PE 18:0_20:0

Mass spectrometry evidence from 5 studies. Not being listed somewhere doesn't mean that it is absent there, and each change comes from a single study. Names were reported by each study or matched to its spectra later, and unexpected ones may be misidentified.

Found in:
cerebellum (Mus musculus) — 2 studies
medulla (Mus musculus) — 2 studies
pons (Mus musculus) — 2 studies
thalamus (Mus musculus) — 2 studies
glioblastoma stem cells (Homo sapiens) — 1 study
basal ganglia (Mus musculus) — 1 study
cerebral cortex (Mus musculus) — 1 study
hippocampus (Mus musculus) — 1 study
hypothalamus (Mus musculus) — 1 study
midbrain (Mus musculus) — 1 study
liver (Mus musculus) — 1 study
optic chiasm (Xenopus laevis) — 1 study
optic tectum (Xenopus laevis) — 1 study

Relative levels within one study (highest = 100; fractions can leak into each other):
Mus musculus: medulla 100, pons 41, thalamus 41, cerebellum 21, down to basal ganglia 14

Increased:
human RKI1 patient-derived glioblastoma stem cells | CMPD1 (25 µM, 14 days) persister cells vs untreated parent cells | 2.9× (n=3)

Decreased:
cerebellum of male and female C57BL/6NCrl mice | 16 weeks vs 3 weeks old | 15× (n=16)
cerebral cortex of male and female C57BL/6NCrl mice | 16 weeks vs 3 weeks old | 15× (n=16)

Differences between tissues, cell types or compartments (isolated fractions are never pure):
Mus musculus | cerebellum vs cerebral cortex, both 16 weeks old | 5.3× higher (n=16)